== RBCS-1B Ribulose bisphosphate carboxylase small subunit 1B, chloroplastic, Arabidopsis thaliana ==

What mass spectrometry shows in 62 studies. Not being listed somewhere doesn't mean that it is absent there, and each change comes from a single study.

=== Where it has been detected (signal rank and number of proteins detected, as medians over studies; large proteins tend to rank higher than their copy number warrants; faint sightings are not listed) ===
- seedling (Arabidopsis thaliana with Actinacidiphila cocklensis): rank 3 of 2400 (1 study)
- seedling (Arabidopsis thaliana with Actinacidiphila bryophytorum): rank 4 of 2400 (1 study)
- rosette: rank 32 of 2500 (5 studies, 2 to 140)
- shoot: rank 54 of 4100 (6 studies, 4 to 130)
- leaf: rank 52 of 2300 (16 studies, middle half 18 to 110)
- whole plant: rank 88 of 4600 (5 studies, 6 to 230)
- seedling: rank 96 of 3800 (18 studies, middle half 37 to 380)
- leaf epidermis: rank 780 of 3700 (1 study)
- leaf epidermis (Arabidopsis thaliana with Fusarium graminearum): rank 870 of 3600 (1 study)
- seed: rank 860 of 1400 (1 study)
- root: rank 2500 of 6600 (3 studies, 900 to 4200)
- mature pollen: rank 2600 of 3700 (1 study)

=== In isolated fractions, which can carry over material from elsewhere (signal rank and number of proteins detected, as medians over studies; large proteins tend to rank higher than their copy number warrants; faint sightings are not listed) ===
- leaf, ammonium sulfate fraction: rank 3 of 1300 (1 study)
- leaf, soluble fraction: rank 30 of 2000 (2 studies, 15 to 44)
- leaf apoplast, apoplastic fluid (Arabidopsis thaliana with Albugo laibachii): rank 53 of 2000 (1 study)
- leaf apoplast, apoplastic fluid (Arabidopsis thaliana with Albugo candida): rank 87 of 2000 (1 study)
- leaf, membranes: rank 94 of 2000 (2 studies, 3 to 180)
- leaf apoplast, apoplastic fluid: rank 140 of 1400 (2 studies, 33 to 250)
- rosette, apoplast: rank 140 of 820 (1 study)
- shoot, thylakoids: rank 300 of 2600 (1 study)
- leaf, cell wall: rank 290 of 2300 (1 study)
- seed, polysomes: rank 1000 of 5300 (1 study)

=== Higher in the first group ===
- seeds of Arabidopsis thaliana Col-0; 72 h vs 48 h after imbibition: 2.6-fold (n=3)
- whole seedlings of Arabidopsis thaliana Col-0 grown 3 days in the dark; 12 h white light vs 0 h (etiolated): 3-fold (n=3)
- whole seedlings of Arabidopsis thaliana Col-0 grown 3 days in the dark; 24 h white light vs 0 h (etiolated): 11-fold (n=3)
- whole seedlings of Arabidopsis thaliana Col-0 grown 3 days in the dark; 48 h white light vs 0 h (etiolated): 22-fold (n=3)
- whole seedlings of Arabidopsis thaliana Col-0 grown 3 days in the dark; 72 h white light vs 0 h (etiolated): 32-fold (n=3)
- whole seedlings of Arabidopsis thaliana Col-0 grown 3 days in the dark; 96 h white light vs 0 h (etiolated): 42-fold (n=3)

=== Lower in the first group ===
- leaves of hydroponically grown Arabidopsis thaliana plants carrying dexamethasone-inducible Agrobacterium ipt (DEX:IPT); cold (5 °C, 7 days) at low light vs 20 °C at standard light, both with dexamethasone: 1.8-fold
- seeds of Arabidopsis thaliana accession Cvi-0; imbibed (48 h) vs after-ripened seeds, monosomal fraction: 2.6-fold (n=3)
- seeds of Arabidopsis thaliana accession Cvi-0 vs seeds of Arabidopsis thaliana accession Col-0; Cvi-0 vs Col-0, imbibed seeds, polysomal fraction: 4.6-fold (n=3)
- seedlings of Arabidopsis thaliana Col-0; gun1-101 clpc1 double mutant (20 days) vs wild type (11 days): 3.6-fold (n=3)
- 3-day-old Arabidopsis thaliana seedlings; bpg2-2 mutant vs wild type: 4.3-fold (n=3)
- 3-day-old Arabidopsis thaliana seedlings; bpg2 mutant with heterozygous uS10c deletion vs wild type: 19-fold (n=3)
- 6-day-old Arabidopsis thaliana Col-0 seedlings; lincomycin vs untreated, in Col-0: 4400-fold (n=3)
- Arabidopsis thaliana Col-0 plants; nitrogen starvation vs control with nitrogen: 4.3-fold (n=4)
- Arabidopsis thaliana plants; carbon starvation vs control with carbon, in atg5 knockout: 1.6-fold (n=4)
- Arabidopsis thaliana plants; nitrogen starvation vs control with nitrogen, in atg5 knockout: 17-fold (n=4)
- Arabidopsis thaliana plants; carbon starvation vs control with carbon, in atg7 knockout: 1.8-fold (n=4); this study has 3 more such comparisons

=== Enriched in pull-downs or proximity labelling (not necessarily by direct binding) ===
- anti-GFP pull-downs from nuclei-enriched extracts of leaves of transgenic Arabidopsis thaliana plants; TRB3-GFP pull-down vs EDS1-GFP background control: 2.7-fold (n=3)

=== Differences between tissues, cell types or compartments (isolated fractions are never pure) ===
- Arabidopsis thaliana; purified trichomes vs trichome-depleted leaf: 110-fold lower (n=4)